Polar metabolites and free fatty acids in serum from people with secondary progressive multiple sclerosis at the start of a pre-transplant run-in (negative-ion LC-MS)

These serum samples were taken from adults with secondary progressive multiple sclerosis at the start of a three-month run-in. The run-in came before an intracerebroventricular transplant of foetal allogeneic neural stem cells given under immunosuppression. Metabolites were extracted with cold methanol, acetonitrile and water and analysed by reversed-phase liquid chromatography–mass spectrometry in negative-ion mode, which favours acids such as fatty acids and organic acids.

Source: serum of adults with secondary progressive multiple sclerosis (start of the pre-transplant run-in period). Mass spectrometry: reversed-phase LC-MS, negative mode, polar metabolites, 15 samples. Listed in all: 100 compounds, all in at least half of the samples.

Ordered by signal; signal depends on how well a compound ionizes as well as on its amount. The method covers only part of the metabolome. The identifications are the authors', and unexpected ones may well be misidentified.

| Rank | Name |
| --- | --- |
| 1 | FA 18:1 |
| 2 | FA 16:0 |
| 3 | FA 18:0 |
| 4 | FA 18:2 |
| 5 | Citric acid |
| 6 | FA 16:1 |
| 7 | Lactic acid |
| 8 | FA 14:0 |
| 9 | Glucose |
| 10 | FA 8:0 |
| 11 | FA 10:0 |
| 12 | FA 20:4 |
| 13 | Uric acid |
| 14 | FA 12:0 |
| 15 | FA 9:0 |
| 16 | FA 14:1 |
| 17 | FA 18:3 |
| 18 | FA 20:3 |
| 19 | FA 22:6 |
| 20 | 2-Oxoglutaric acid |
| 21 | Pyruvic acid |
| 22 | Histidine |
| 23 | Cystine |
| 24 | Malic acid |
| 25 | Phosphate |
| 26 | Dehydroascorbic acid |
| 27 | FA 22:5 |
| 28 | Ascorbic acid |
| 29 | Aspartic acid |
| 30 | Threonine |
| 31 | 5-Hydroxyisouric acid |
| 32 | S1P |
| 33 | Pentose |
| 34 | 2-Hydroxyglutaric acid |
| 35 | FA 4:0 |
| 36 | FA 20:5 |
| 37 | Succinic acid |
| 38 | UDP |
| 39 | Sugar alcohol |
| 40 | Indole-3-acetic acid |
| 41 | Glycolic acid |
| 42 | FA 7:0 |
| 43 | Serine |
| 44 | Glycine |
| 45 | 2-Aminomuconic acid |
| 46 | FA 6:0 |
| 47 | S-Glutathionylcysteine |
| 48 | Indolepyruvic acid |
| 49 | N-Methylethanolamine phosphate |
| 50 | 3-Sulfocatechol |
| 51 | Glycerol 3-phosphate |
| 52 | Quinolinic acid |
| 53 | FA 5:0 |
| 54 | N-Acetylneuraminic acid |
| 55 | Fumaric acid |
| 56 | Arabitol or Xylitol or Ribitol |
| 57 | 10-Formyltetrahydrofolic acid |
| 58 | Cysteine |
| 59 | Sphinganine 1-phosphate |
| 60 | UDP-N-acetylglucosamine |
| 61 | Homocarnosine |
| 62 | Adenine |
| 63 | Hexose phosphate |
| 64 | 3-Methyldioxyindole |
| 65 | 2',3'-Cyclic CMP |
| 66 | Hydroxyindoleacetylglycine |
| 67 | 5-Hydroxyindoleacetic acid |
| 68 | Tetrahydrofolic acid |
| 69 | Maltose or Sucrose |
| 70 | N-Formylkynurenine |
| 71 | Indole |
| 72 | Pantothenic acid |
| 73 | Pantetheine 4'-phosphate |
| 74 | Oxaloacetic acid |
| 75 | Thymidine |
| 76 | Thiocysteine |
| 77 | 1,3-Bisphosphoglyceric acid |
| 78 | dCMP |
| 79 | Phosphocreatine |
| 80 | Uracil |
| 81 | Phosphoethanolamine |
| 82 | 6-Phosphogluconic acid |
| 83 | N-Glycolylneuraminic acid |
| 84 | Fructose 1,6-bisphosphate |
| 85 | Allantoin |
| 86 | CTP |
| 87 | 4'-Phosphopantothenic acid |
| 88 | Cysteic acid |
| 89 | dAMP |
| 90 | Indoxyl |
| 91 | Cysteinesulfinic acid |
| 92 | ATP |
| 93 | gamma-Glutamyltaurine |
| 94 | Cysteinylglycine |
| 95 | Argininosuccinic acid |
| 96 | UDP-glucose |
| 97 | 6-Hydroxykynurenic acid |
| 98 | Pyridoxamine 5'-phosphate |
| 99 | Glyceraldehyde 3-phosphate or Dihydroxyacetone phosphate |
| 100 | 2-Phosphoglyceric acid or 3-Phosphoglyceric acid |

Free fatty acids dominate the signal, led by oleic (18:1), palmitic (16:0), stearic (18:0) and linoleic (18:2) acids. Central carbon metabolites follow, including citrate, lactate, glucose and pyruvate, along with uric acid. Free fatty acid levels in serum can rise with fasting state and with how the sample was handled before freezing.